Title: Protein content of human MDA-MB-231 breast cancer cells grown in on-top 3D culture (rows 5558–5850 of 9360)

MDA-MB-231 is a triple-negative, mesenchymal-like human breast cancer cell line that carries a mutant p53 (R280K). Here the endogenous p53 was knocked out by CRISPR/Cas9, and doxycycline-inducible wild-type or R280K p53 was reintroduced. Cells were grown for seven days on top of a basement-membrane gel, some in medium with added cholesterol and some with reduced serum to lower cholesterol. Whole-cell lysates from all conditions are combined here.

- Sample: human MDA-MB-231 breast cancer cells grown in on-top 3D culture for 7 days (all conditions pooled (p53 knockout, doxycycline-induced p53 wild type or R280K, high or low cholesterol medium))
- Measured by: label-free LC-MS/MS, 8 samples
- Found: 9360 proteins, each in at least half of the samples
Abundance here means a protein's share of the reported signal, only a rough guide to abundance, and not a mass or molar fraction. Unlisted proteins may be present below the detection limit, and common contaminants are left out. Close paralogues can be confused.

tRNA wybutosine-synthesizing protein 5 (TYW5) [A2RUC4]: 7.6 ppm; Protein YIPF6 (YIPF6) [Q96EC8]: 7.6 ppm; Alpha-mannosidase 2C1 (MAN2C1) [Q9NTJ4]: 7.6 ppm; Mitogen-activated protein kinase kinase kinase kinase 5 (MAP4K5) [Q9Y4K4]: 7.6 ppm; Guanidino acid hydrolase, mitochondrial (AGMAT) [Q9BSE5]: 7.6 ppm; Biogenesis of lysosome-related organelles complex 1 subunit 3 (BLOC1S3) [Q6QNY0]: 7.6 ppm; Mitogen-activated protein kinase kinase kinase 7 (MAP3K7) [O43318]: 7.6 ppm; Phosphatase and actin regulator 4 (PHACTR4) [Q8IZ21]: 7.6 ppm; F-box-like/WD repeat-containing protein TBL1X (TBL1X) [O60907]: 7.6 ppm; Induced myeloid leukemia cell differentiation protein Mcl-1 (MCL1) [Q07820]: 7.6 ppm; Cytoplasmic polyadenylation element-binding protein 4 (CPEB4) [Q17RY0]: 7.6 ppm; Protein ECT2 (ECT2) [Q9H8V3]: 7.6 ppm.
Son of sevenless homolog 1 (SOS1) [Q07889]: 7.6 ppm; Segment polarity protein dishevelled homolog DVL-2 (DVL2) [O14641]: 7.6 ppm; F-BAR and double SH3 domains protein 1 (FCHSD1) [Q86WN1]: 7.6 ppm; TELO2-interacting protein 2 (TTI2) [Q6NXR4]: 7.6 ppm; DNA replication complex GINS protein SLD5 (GINS4) [Q9BRT9]: 7.6 ppm; Inositol hexakisphosphate kinase 1 (IP6K1) [Q92551]: 7.5 ppm; Katanin p60 ATPase-containing subunit A-like 1 (KATNAL1) [Q9BW62]: 7.5 ppm; CD99 antigen (CD99) [P14209]: 7.5 ppm; Methyltransferase-like 26 (METTL26) [Q96S19]: 7.5 ppm; Mitochondrial dynamics protein MIEF1 (MIEF1) [Q9NQG6]: 7.5 ppm; Leucine-rich repeat-containing protein 42 (LRRC42) [Q9Y546]: 7.5 ppm; 5-aminolevulinate synthase, non-specific, mitochondrial (ALAS1) [P13196]: 7.5 ppm.
Anaphase-promoting complex subunit 10 (ANAPC10) [Q9UM13]: 7.5 ppm; E3 ubiquitin-protein ligase RNF220 (RNF220) [Q5VTB9]: 7.5 ppm; Spindlin interactor and repressor of chromatin-binding protein (SPINDOC) [Q9BUA3]: 7.5 ppm; Neuron navigator 1 (NAV1) [Q8NEY1]: 7.5 ppm; Lysine-specific demethylase PHF2 (PHF2) [O75151]: 7.5 ppm; ADP-ribosylation factor-like protein 2-binding protein (ARL2BP) [Q9Y2Y0]: 7.5 ppm; Ceroid-lipofuscinosis neuronal protein 6 (CLN6) [Q9NWW5]: 7.5 ppm; MIT domain-containing protein 1 (MITD1) [Q8WV92]: 7.5 ppm; Diphosphoinositol polyphosphate phosphohydrolase 2 (NUDT4) [Q9NZJ9]: 7.5 ppm; Zinc finger protein 14 (ZNF14) [P17017]: 7.4 ppm; WD repeat-containing protein 37 (WDR37) [Q9Y2I8]: 7.4 ppm; Urokinase-type plasminogen activator (PLAU) [P00749]: 7.4 ppm.
Trafficking protein particle complex subunit 13 (TRAPPC13) [A5PLN9]: 7.4 ppm; Nuclear envelope integral membrane protein 1 (NEMP1) [O14524]: 7.4 ppm; Phosphatidylinositol 3,4,5-trisphosphate 3-phosphatase and dual-specificity protein phosphatase PTEN (PTEN) [P60484]: 7.4 ppm; Zinc finger protein 593 (ZNF593) [O00488]: 7.4 ppm; Protein mono-ADP-ribosyltransferase PARP9 (PARP9) [Q8IXQ6]: 7.4 ppm; Protein RUFY3 (RUFY3) [Q7L099]: 7.4 ppm; Zinc finger protein 197 (ZNF197) [O14709]: 7.4 ppm; Secreted and transmembrane protein 1 (SECTM1) [Q8WVN6]: 7.4 ppm; Low-density lipoprotein receptor-related protein 5 (LRP5) [O75197]: 7.4 ppm; Condensin-2 complex subunit H2 (NCAPH2) [Q6IBW4]: 7.4 ppm; Beta-1,4-galactosyltransferase 5 (B4GALT5) [O43286]: 7.4 ppm; Zinc finger protein 281 (ZNF281) [Q9Y2X9]: 7.4 ppm.
Adhesion G protein-coupled receptor F5 (ADGRF5) [Q8IZF2]: 7.4 ppm; Ankyrin-1 (ANK1) [P16157]: 7.4 ppm; DNA polymerase epsilon subunit 2 (POLE2) [P56282]: 7.4 ppm; SWI/SNF-related matrix-associated actin-dependent regulator of chromatin subfamily E member 1-related (HMG20B) [Q9P0W2]: 7.4 ppm; Chondroitin sulfate N-acetylgalactosaminyltransferase 2 (CSGALNACT2) [Q8N6G5]: 7.4 ppm; Carboxypeptidase E (CPE) [P16870]: 7.4 ppm; Complement C2 (C2) [P06681]: 7.4 ppm; Sorting nexin-19 (SNX19) [Q92543]: 7.4 ppm; BLOC-1-related complex subunit 7 (BORCS7) [Q96B45]: 7.4 ppm; Septin-6 (SEPTIN6) [Q14141]: 7.4 ppm; Clathrin heavy chain 2 (CLTCL1) [P53675]: 7.4 ppm; Lipid droplet-associated hydrolase (LDAH) [Q9H6V9]: 7.4 ppm.
fMet-Leu-Phe receptor (FPR1) [P21462]: 7.4 ppm; PAS domain-containing serine/threonine-protein kinase (PASK) [Q96RG2]: 7.4 ppm; Phosphatidylinositol 4-phosphate 5-kinase type-1 gamma (PIP5K1C) [O60331]: 7.4 ppm; Plexin-A3 (PLXNA3) [P51805]: 7.4 ppm; Vesicle-trafficking protein SEC22a (SEC22A) [Q96IW7]: 7.4 ppm; Large neutral amino acids transporter small subunit 1 (SLC7A5) [Q01650]: 7.3 ppm; Protein phosphatase 1 regulatory subunit 3D (PPP1R3D) [O95685]: 7.3 ppm; Polyprenol dehydrogenase (DHRSX) [Q8N5I4]: 7.3 ppm; Type 2 phosphatidylinositol 4,5-bisphosphate 4-phosphatase (PIP4P2) [Q8N4L2]: 7.3 ppm; Carboxy-terminal domain RNA polymerase II polypeptide A small phosphatase 1 (CTDSP1) [Q9GZU7]: 7.3 ppm; GATOR2 complex protein WDR24 (WDR24) [Q96S15]: 7.3 ppm; Gigaxonin (GAN) [Q9H2C0]: 7.3 ppm.
tRNA (guanine(10)-N(2))-methyltransferase TRMT11 (TRMT11) [Q7Z4G4]: 7.3 ppm; Volume-regulated anion channel subunit LRRC8C (LRRC8C) [Q8TDW0]: 7.3 ppm; CCR4-NOT transcription complex subunit 4 (CNOT4) [O95628]: 7.3 ppm; Splicing factor 3B subunit 4 (SF3B4) [Q15427]: 7.3 ppm; General transcription factor IIE subunit 1 (GTF2E1) [P29083]: 7.3 ppm; Dymeclin (DYM) [Q7RTS9]: 7.3 ppm; Retinoblastoma-like protein 1 (RBL1) [P28749]: 7.3 ppm; Glia maturation factor gamma (GMFG) [O60234]: 7.3 ppm; Sodium-dependent multivitamin transporter (SLC5A6) [Q9Y289]: 7.3 ppm; Cyclin-L2 (CCNL2) [Q96S94]: 7.3 ppm; NADH dehydrogenase [ubiquinone] iron-sulfur protein 6, mitochondrial (NDUFS6) [O75380]: 7.3 ppm; E3 ubiquitin-protein ligase SMURF2 (SMURF2) [Q9HAU4]: 7.3 ppm.
Peroxisomal carnitine O-octanoyltransferase (CROT) [Q9UKG9]: 7.3 ppm; Transcription factor JunB (JUNB) [P17275]: 7.3 ppm; Protein timeless homolog (TIMELESS) [Q9UNS1]: 7.3 ppm; Spectrin beta chain, erythrocytic (SPTB) [P11277]: 7.3 ppm; Rap guanine nucleotide exchange factor 1 (RAPGEF1) [Q13905]: 7.2 ppm; CST complex subunit STN1 (STN1) [Q9H668]: 7.2 ppm; Vacuolar protein sorting-associated protein 37A (VPS37A) [Q8NEZ2]: 7.2 ppm; Lysine-specific demethylase 5A (KDM5A) [P29375]: 7.2 ppm; Protein DDI1 homolog 2 (DDI2) [Q5TDH0]: 7.2 ppm; Elongator complex protein 5 (ELP5) [Q8TE02]: 7.2 ppm; F-box only protein 11 (FBXO11) [Q86XK2]: 7.2 ppm; Cysteine protease ATG4B (ATG4B) [Q9Y4P1]: 7.2 ppm.
Zinc finger X-chromosomal protein (ZFX) [P17010]: 7.2 ppm; Upstream stimulatory factor 1 (USF1) [P22415]: 7.2 ppm; NF-kappa-B inhibitor-like protein 1 (NFKBIL1) [Q9UBC1]: 7.2 ppm; Voltage-gated hydrogen channel 1 (HVCN1) [Q96D96]: 7.2 ppm; Bromodomain-containing protein 1 (BRD1) [O95696]: 7.2 ppm; Acyl-coenzyme A thioesterase MBLAC2 (MBLAC2) [Q68D91]: 7.2 ppm; Membrane-bound transcription factor site-2 protease (MBTPS2) [O43462]: 7.2 ppm; Zinc finger protein 668 (ZNF668) [Q96K58]: 7.2 ppm; Carbohydrate sulfotransferase 15 (CHST15) [Q7LFX5]: 7.2 ppm; Upstream-binding protein 1 (UBP1) [Q9NZI7]: 7.2 ppm; Large ribosomal subunit protein uL30m (MRPL30) [Q8TCC3]: 7.2 ppm; EF-hand calcium-binding domain-containing protein 14 (EFCAB14) [O75071]: 7.2 ppm.
TAF5-like RNA polymerase II p300/CBP-associated factor-associated factor 65 kDa subunit 5L (TAF5L) [O75529]: 7.1 ppm; Ubiquitin-associated protein 1 (UBAP1) [Q9NZ09]: 7.1 ppm; CapZ-interacting protein (RCSD1) [Q6JBY9]: 7.1 ppm; Semaphorin-7A (SEMA7A) [O75326]: 7.1 ppm; RING-type E3 ubiquitin-protein ligase PPIL2 (PPIL2) [Q13356]: 7.1 ppm; Small kinetochore-associated protein (KNSTRN) [Q9Y448]: 7.1 ppm; Diacylglycerol O-acyltransferase 1 (DGAT1) [O75907]: 7.1 ppm; tRNA dimethylallyltransferase (TRIT1) [Q9H3H1]: 7.1 ppm; Puratrophin-1 (PLEKHG4) [Q58EX7]: 7.1 ppm; Tyrosine-protein phosphatase non-receptor type 13 (PTPN13) [Q12923]: 7.1 ppm; Transmembrane protein 161B (TMEM161B) [Q8NDZ6]: 7.1 ppm; NAD-dependent protein deacylase sirtuin-6 (SIRT6) [Q8N6T7]: 7.1 ppm.
ER degradation-enhancing alpha-mannosidase-like protein 2 (EDEM2) [Q9BV94]: 7.1 ppm; Schlafen family member 5 (SLFN5) [Q08AF3]: 7.1 ppm; Pseudouridylate synthase PUS7L (PUS7L) [Q9H0K6]: 7.1 ppm; Glycerol kinase (GK) [P32189]: 7.1 ppm; Biogenesis of lysosome-related organelles complex 1 subunit 5 (BLOC1S5) [Q8TDH9]: 7.1 ppm; Large ribosomal subunit protein mL55 (MRPL55) [Q7Z7F7]: 7.1 ppm; Protein disulfide isomerase CRELD2 (CRELD2) [Q6UXH1]: 7.1 ppm; Disheveled-associated activator of morphogenesis 1 (DAAM1) [Q9Y4D1]: 7.1 ppm; Tubulin beta-3 chain (TUBB3) [Q13509]: 7.1 ppm; Microprocessor complex subunit DGCR8 (DGCR8) [Q8WYQ5]: 7 ppm; TBC1 domain family member 9 (TBC1D9) [Q6ZT07]: 7 ppm; TATA box-binding protein-like 1 (TBPL1) [P62380]: 7 ppm.
Tyrosine-protein kinase transmembrane receptor ROR2 (ROR2) [Q01974]: 7 ppm; Dual specificity mitogen-activated protein kinase kinase 3 (MAP2K3) [P46734]: 7 ppm; G1/S-specific cyclin-D3 (CCND3) [P30281]: 7 ppm; Interferon-induced GTP-binding protein Mx1 (MX1) [P20591]: 7 ppm; Prolyl 3-hydroxylase 2 (P3H2) [Q8IVL5]: 7 ppm; Apoptosis-stimulating of p53 protein 2 (TP53BP2) [Q13625]: 7 ppm; Macrophage-stimulating protein receptor (MST1R) [Q04912]: 7 ppm; Thioredoxin reductase-like selenoprotein T (SELENOT) [P62341]: 7 ppm; ER lumen protein-retaining receptor 3 (KDELR3) [O43731]: 7 ppm; La-related protein 1B (LARP1B) [Q659C4]: 7 ppm; Zinc transporter ZIP6 (SLC39A6) [Q13433]: 7 ppm; Coronin-2A (CORO2A) [Q92828]: 7 ppm.
Lysine-rich nucleolar protein 1 (KNOP1) [Q1ED39]: 7 ppm; Histone acetyltransferase KAT2A (KAT2A) [Q92830]: 7 ppm; Collagen alpha-1(VII) chain (COL7A1) [Q02388]: 7 ppm; Aryl hydrocarbon receptor nuclear translocator (ARNT) [P27540]: 7 ppm; Coiled-coil-helix-coiled-coil-helix domain-containing protein 7 (CHCHD7) [Q9BUK0]: 7 ppm; Lysine-specific demethylase 6A (KDM6A) [O15550]: 6.9 ppm; Fermitin family homolog 3 (FERMT3) [Q86UX7]: 6.9 ppm; Folate receptor alpha (FOLR1) [P15328]: 6.9 ppm; Intraflagellar transport protein 56 (IFT56) [A0AVF1]: 6.9 ppm; WD repeat-containing protein 20 (WDR20) [Q8TBZ3]: 6.9 ppm; Maternal embryonic leucine zipper kinase (MELK) [Q14680]: 6.9 ppm; DNA-directed RNA polymerase III subunit RPC8 (POLR3H) [Q9Y535]: 6.9 ppm.
Syntaxin-binding protein 5 (STXBP5) [Q5T5C0]: 6.9 ppm; Metal cation symporter ZIP14 (SLC39A14) [Q15043]: 6.9 ppm; Serine/threonine-protein kinase tousled-like 1 (TLK1) [Q9UKI8]: 6.9 ppm; Putative nascent polypeptide-associated complex subunit alpha-like protein (NACA4P) [Q9BZK3]: 6.9 ppm; TLE family member 5 (TLE5) [Q08117]: 6.9 ppm; Histone deacetylase 7 (HDAC7) [Q8WUI4]: 6.9 ppm; DCN1-like protein 3 (DCUN1D3) [Q8IWE4]: 6.9 ppm; Peroxisomal trans-2-enoyl-CoA reductase (PECR) [Q9BY49]: 6.9 ppm; E3 ubiquitin-protein ligase RNF10 (RNF10) [Q8N5U6]: 6.9 ppm; TBC1 domain family member 22B (TBC1D22B) [Q9NU19]: 6.9 ppm; Arylsulfatase B (ARSB) [P15848]: 6.9 ppm; Glycerophosphodiester phosphodiesterase 1 (GDE1) [Q9NZC3]: 6.9 ppm.
Protein KHNYN (KHNYN) [O15037]: 6.9 ppm; Tumor protein p63-regulated gene 1-like protein (TPRG1L) [Q5T0D9]: 6.9 ppm; Zinc finger SWIM domain-containing protein 8 (ZSWIM8) [A7E2V4]: 6.8 ppm; Microtubule-associated tumor suppressor 1 (MTUS1) [Q9ULD2]: 6.8 ppm; Phosphorylase b kinase gamma catalytic chain, liver/testis isoform (PHKG2) [P15735]: 6.8 ppm; DDB1- and CUL4-associated factor 16 (DCAF16) [Q9NXF7]: 6.8 ppm; GATOR1 complex protein DEPDC5 (DEPDC5) [O75140]: 6.8 ppm; Actin-related protein 5 (ACTR5) [Q9H9F9]: 6.8 ppm; Cytosolic Fe-S cluster assembly factor NUBP1 (NUBP1) [P53384]: 6.8 ppm; S-methyl-5'-thioadenosine phosphorylase (MTAP) [Q13126]: 6.8 ppm; Protein phosphatase Slingshot homolog 1 (SSH1) [Q8WYL5]: 6.8 ppm; Pseudouridylate synthase TRUB1 (TRUB1) [Q8WWH5]: 6.8 ppm.
Upstream stimulatory factor 2 (USF2) [Q15853]: 6.8 ppm; Esterase OVCA2 (OVCA2) [Q8WZ82]: 6.8 ppm; CCR4-NOT transcription complex subunit 11 (CNOT11) [Q9UKZ1]: 6.8 ppm; Gem-associated protein 8 (GEMIN8) [Q9NWZ8]: 6.8 ppm; Pseudouridylate synthase RPUSD4, mitochondrial (RPUSD4) [Q96CM3]: 6.8 ppm; Cerebral cavernous malformations 2 protein (CCM2) [Q9BSQ5]: 6.8 ppm; Protein FAM234A (FAM234A) [Q9H0X4]: 6.8 ppm; Protein PRR14L (PRR14L) [Q5THK1]: 6.8 ppm; Angiomotin-like protein 2 (AMOTL2) [Q9Y2J4]: 6.8 ppm; Proton-coupled zinc antiporter SLC30A5 (SLC30A5) [Q8TAD4]: 6.8 ppm; Tetraspanin-9 (TSPAN9) [O75954]: 6.8 ppm; WD repeat-containing protein 47 (WDR47) [O94967]: 6.8 ppm.
Myb/SANT-like DNA-binding domain-containing protein 2 (MSANTD2) [Q6P1R3]: 6.8 ppm; Iron-sulfur cluster transfer protein NUBPL (NUBPL) [Q8TB37]: 6.7 ppm; RING finger and SPRY domain-containing protein 1 (RSPRY1) [Q96DX4]: 6.7 ppm; Microtubule-associated protein RP/EB family member 3 (MAPRE3) [Q9UPY8]: 6.7 ppm; Histone deacetylase complex subunit SAP30 (SAP30) [O75446]: 6.7 ppm; Outer dense fiber protein 2 (ODF2) [Q5BJF6]: 6.7 ppm; Tumor protein D53 (TPD52L1) [Q16890]: 6.7 ppm; Dipeptidyl peptidase 8 (DPP8) [Q6V1X1]: 6.7 ppm; Ubiquitin carboxyl-terminal hydrolase BAP1 (BAP1) [Q92560]: 6.7 ppm; Cell cycle checkpoint protein RAD17 (RAD17) [O75943]: 6.7 ppm; MAP/microtubule affinity-regulating kinase 3 (MARK3) [P27448]: 6.7 ppm; Cytoplasmic FMR1-interacting protein 2 (CYFIP2) [Q96F07]: 6.7 ppm.
Translation machinery-associated protein 16 (TMA16) [Q96EY4]: 6.7 ppm; NADH dehydrogenase [ubiquinone] 1 alpha subcomplex subunit 11 (NDUFA11) [Q86Y39]: 6.7 ppm; Cysteine and glycine-rich protein 2 (CSRP2) [Q16527]: 6.7 ppm; Myosin light chain 6B (MYL6B) [P14649]: 6.7 ppm; Corepressor interacting with RBPJ 1 (CIR1) [Q86X95]: 6.7 ppm; Phosphorylase b kinase regulatory subunit alpha, skeletal muscle isoform (PHKA1) [P46020]: 6.7 ppm; Phospholipase D1 (PLD1) [Q13393]: 6.7 ppm; Biotinidase (BTD) [P43251]: 6.7 ppm; Fructosamine-3-kinase (FN3K) [Q9H479]: 6.7 ppm; AT-rich interactive domain-containing protein 4A (ARID4A) [P29374]: 6.7 ppm; Ribonuclease P protein subunit p14 (RPP14) [O95059]: 6.7 ppm; Twisted gastrulation protein homolog 1 (TWSG1) [Q9GZX9]: 6.7 ppm.
tRNA N(3)-cytidine methyltransferase METTL2B (METTL2B) [Q6P1Q9]: 6.7 ppm; Intraflagellar transport protein 172 homolog (IFT172) [Q9UG01]: 6.7 ppm; USP6 N-terminal-like protein (USP6NL) [Q92738]: 6.6 ppm; Diacylglycerol kinase alpha (DGKA) [P23743]: 6.6 ppm; Centrosomal protein of 85 kDa (CEP85) [Q6P2H3]: 6.6 ppm; Histone acetyltransferase KAT5 (KAT5) [Q92993]: 6.6 ppm; LETM1 domain-containing protein 1 (LETMD1) [Q6P1Q0]: 6.6 ppm; Protein-tyrosine sulfotransferase 2 (TPST2) [O60704]: 6.6 ppm; N-terminal Xaa-Pro-Lys N-methyltransferase 1 (NTMT1) [Q9BV86]: 6.6 ppm; Mediator of RNA polymerase II transcription subunit 26 (MED26) [O95402]: 6.6 ppm; Ataxin-1 (ATXN1) [P54253]: 6.6 ppm; Cholinephosphotransferase 1 (CHPT1) [Q8WUD6]: 6.6 ppm.
DnaJ homolog subfamily C member 25 (DNAJC25) [Q9H1X3]: 6.6 ppm; Peroxiredoxin-like 2C (PRXL2C) [Q7RTV5]: 6.6 ppm; Katanin p80 WD40 repeat-containing subunit B1 (KATNB1) [Q9BVA0]: 6.6 ppm; Glucoside xylosyltransferase 1 (GXYLT1) [Q4G148]: 6.6 ppm; Inositol polyphosphate 5-phosphatase K (INPP5K) [Q9BT40]: 6.6 ppm; Mortality factor 4-like protein 1 (MORF4L1) [Q9UBU8]: 6.6 ppm; Cytosolic carboxypeptidase 1 (AGTPBP1) [Q9UPW5]: 6.6 ppm; Methyltransferase HEMK2 (HEMK2) [Q9Y5N5]: 6.6 ppm; von Hippel-Lindau disease tumor suppressor (VHL) [P40337]: 6.6 ppm; Cysteine-rich protein 2-binding protein (KAT14) [Q9H8E8]: 6.6 ppm; Platelet-derived growth factor receptor beta (PDGFRB) [P09619]: 6.6 ppm; Nucleolar protein 12 (NOL12) [Q9UGY1]: 6.5 ppm.
Suppressor of tumorigenicity 7 protein (ST7) [Q9NRC1]: 6.5 ppm; Teneurin-3 (TENM3) [Q9P273]: 6.5 ppm; Protein lin-9 homolog (LIN9) [Q5TKA1]: 6.5 ppm; Cytochrome P450 4F11 (CYP4F11) [Q9HBI6]: 6.5 ppm; PWWP domain-containing protein 2A (PWWP2A) [Q96N64]: 6.5 ppm; Fanconi anemia group I protein (FANCI) [Q9NVI1]: 6.5 ppm; Tectonic-3 (TCTN3) [Q6NUS6]: 6.5 ppm; Excitatory amino acid transporter 1 (SLC1A3) [P43003]: 6.5 ppm; Nuclear receptor subfamily 2 group F member 6 (NR2F6) [P10588]: 6.5 ppm; Kelch-like protein 36 (KLHL36) [Q8N4N3]: 6.5 ppm; High affinity copper uptake protein 1 (SLC31A1) [O15431]: 6.5 ppm; Fatty acid-binding protein 5 (FABP5) [Q01469]: 6.5 ppm.
Kelch-like protein 26 (KLHL26) [Q53HC5]: 6.5 ppm; Cyclin-dependent kinases regulatory subunit 2 (CKS2) [P33552]: 6.5 ppm; Reversion-inducing cysteine-rich protein with Kazal motifs (RECK) [O95980]: 6.5 ppm; Macrophage immunometabolism regulator (MACIR) [Q96GV9]: 6.5 ppm; ATPase family AAA domain-containing protein 5 (ATAD5) [Q96QE3]: 6.5 ppm; E3 SUMO-protein ligase NSE2 (NSMCE2) [Q96MF7]: 6.5 ppm; Ceramide glucosyltransferase (UGCG) [Q16739]: 6.5 ppm; Proprotein convertase subtilisin/kexin type 9 (PCSK9) [Q8NBP7]: 6.4 ppm; Low-density lipoprotein receptor-related protein 2 (LRP2) [P98164]: 6.4 ppm; Histone-lysine N-methyltransferase SMYD3 (SMYD3) [Q9H7B4]: 6.4 ppm; Dihydropyrimidinase-related protein 4 (DPYSL4) [O14531]: 6.4 ppm; Protein FAN (NSMAF) [Q92636]: 6.4 ppm.
Zinc finger and BTB domain-containing protein 21 (ZBTB21) [Q9ULJ3]: 6.4 ppm; Transcription factor ETV6 (ETV6) [P41212]: 6.4 ppm; ATP-dependent RNA helicase DDX19A (DDX19A) [Q9NUU7]: 6.4 ppm; Ubiquitin-associated domain-containing protein 1 (UBAC1) [Q9BSL1]: 6.4 ppm; Probable ATP-dependent RNA helicase DDX59 (DDX59) [Q5T1V6]: 6.4 ppm; Ligand-dependent nuclear receptor-interacting factor 1 (LRIF1) [Q5T3J3]: 6.4 ppm; Small glutamine-rich tetratricopeptide repeat-containing protein beta (SGTB) [Q96EQ0]: 6.4 ppm; Chromobox protein homolog 8 (CBX8) [Q9HC52]: 6.4 ppm; Ral GTPase-activating protein subunit alpha-2 (RALGAPA2) [Q2PPJ7]: 6.4 ppm; Extracellular matrix protein 1 (ECM1) [Q16610]: 6.4 ppm; GDP-fucose protein O-fucosyltransferase 4 (FUT11) [Q495W5]: 6.4 ppm; 2'-5'-oligoadenylate synthase 2 (OAS2) [P29728]: 6.4 ppm.
Palmitoyltransferase ZDHHC3 (ZDHHC3) [Q9NYG2]: 6.4 ppm; E3 ubiquitin-protein ligase TRIM36 (TRIM36) [Q9NQ86]: 6.4 ppm; Distal membrane-arm assembly complex protein 2 (DMAC2) [Q9NW81]: 6.4 ppm; Polyamine-modulated factor 1 (PMF1) [Q6P1K2]: 6.4 ppm; Fructose-2,6-bisphosphatase TIGAR (TIGAR) [Q9NQ88]: 6.4 ppm; DNA-directed RNA polymerase II subunit RPB4 (POLR2D) [O15514]: 6.4 ppm; 2-(3-amino-3-carboxypropyl)histidine synthase subunit 2 (DPH2) [Q9BQC3]: 6.4 ppm; E3 ubiquitin-protein ligase RNF113A (RNF113A) [O15541]: 6.4 ppm; Four and a half LIM domains protein 3 (FHL3) [Q13643]: 6.4 ppm; Protein Smaug homolog 1 (SAMD4A) [Q9UPU9]: 6.4 ppm; Type 2 lactosamine alpha-2,3-sialyltransferase (ST3GAL6) [Q9Y274]: 6.4 ppm; RecQ-like DNA helicase BLM (BLM) [P54132]: 6.3 ppm.
Paladin (PALD1) [Q9ULE6]: 6.3 ppm; Ubiquinol-cytochrome c reductase complex assembly factor 4 (UQCC4) [Q4G0I0]: 6.3 ppm; Dehydrodolichyl diphosphate synthase complex subunit DHDDS (DHDDS) [Q86SQ9]: 6.3 ppm; Divergent protein kinase domain 2A (DIPK2A) [Q8NDZ4]: 6.3 ppm; D-2-hydroxyglutarate dehydrogenase, mitochondrial (D2HGDH) [Q8N465]: 6.3 ppm.